**RSM18, Small ribosomal subunit protein bS18m, Saccharomyces cerevisiae**

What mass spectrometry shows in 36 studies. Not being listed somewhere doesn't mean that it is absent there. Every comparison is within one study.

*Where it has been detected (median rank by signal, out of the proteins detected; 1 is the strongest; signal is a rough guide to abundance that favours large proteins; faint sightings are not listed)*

  cultured cells	no. 2000 of 3700 (30 studies, middle half 1300 to 2400)

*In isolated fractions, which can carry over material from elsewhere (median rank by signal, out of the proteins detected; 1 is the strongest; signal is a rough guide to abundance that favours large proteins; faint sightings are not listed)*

  cultured cells, mitochondria	no. 370 of 2800 (3 studies, 260 to 700)
  cultured cells, 3,000 g pellet	no. 870 of 3900 (1 study)

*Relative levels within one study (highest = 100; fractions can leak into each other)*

  fractions of cultured cells: 3,000 g pellet 100, 1,000 g pellet 57, 6,000 g pellet 18

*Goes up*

  oleate vs glucose as carbon source, in whole cells of Saccharomyces cerevisiae strain BY4741: 2.1× (n=4)

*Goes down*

  10 h vs 0 h in sporulation medium, in diploid SK1 budding yeast cells: 1.8× (n=3)
  prior heat shock vs no heat shock, 1 h glucose starvation with antimycin A, in haploid Saccharomyces cerevisiae cells grown in SCD medium: 1.7× (n=4)
  prior heat shock vs no heat shock, 20 h glucose starvation with antimycin A, in haploid Saccharomyces cerevisiae cells grown in SCD medium: 1.7× (n=4)
  37 °C vs 23 °C in wild type, in mitochondria isolated from Saccharomyces cerevisiae YPH499 cells: 2.1× (n=4)

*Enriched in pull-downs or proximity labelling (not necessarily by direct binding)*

  HA-PUB1 WT pull-down vs background control pull-down, in anti-HA pull-downs from Saccharomyces cerevisiae cell lysates: 43× (n=5)
  FLAG-tagged Jlp2 pull-down vs HA-tagged Jlp2 control, in anti-FLAG pull-downs from Saccharomyces cerevisiae cells: 15× (n=4)